**NLE (NUC135) domain/WD domain, G-beta repeat, putative (Tb927.4.3850) in Trypanosoma brucei**

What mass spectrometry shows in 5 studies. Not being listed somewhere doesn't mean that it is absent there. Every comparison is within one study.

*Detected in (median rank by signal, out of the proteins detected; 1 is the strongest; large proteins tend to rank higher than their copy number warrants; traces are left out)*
  cultured cells	#1400 of 3700 (3 studies, 950 to 2300)
  bloodstream form	#1700 of 3900 (1 study)

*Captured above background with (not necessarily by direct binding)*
  TAC53 pull-down vs control pull-down, in mitochondria-enriched lysates of Trypanosoma brucei cells: quantified only in TAC53 bait (n=3, technical repeats)